# Protein changes in wine yeast Saccharomyces cerevisiae at high versus low copper

Two wine strains of Saccharomyces cerevisiae were grown with either 10 mg/L or 0.25 mg/L copper in the medium, and their whole-cell proteomes were compared. Copper tolerance in yeast comes mainly from amplification of CUP1, which encodes a metallothionein that binds excess copper. The study asks how high expression of the sulfite efflux pump SSU1 affects this tolerance, since sulfite export draws on the sulfate assimilation pathway that also feeds sulfur-containing compounds.

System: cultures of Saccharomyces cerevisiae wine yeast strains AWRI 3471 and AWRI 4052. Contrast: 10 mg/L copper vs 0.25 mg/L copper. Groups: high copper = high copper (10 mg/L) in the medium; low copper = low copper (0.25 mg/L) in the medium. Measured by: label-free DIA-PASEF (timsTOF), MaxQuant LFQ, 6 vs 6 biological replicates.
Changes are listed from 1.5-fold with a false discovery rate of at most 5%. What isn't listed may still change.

Of 3213 proteins compared, 1 was higher and none lower in “high copper” than in “low copper”.

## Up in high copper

| gene | description | factor |
| --- | --- | --- |
| RTN2 | Reticulon-like protein 2 | 2.7× |

Under the strict test used, only RTN2, a reticulon-like membrane protein, passes as changed, and it rises. CUP1 itself is a very small protein and may be hard to measure by this approach. The comparison pools two genetically distinct strains.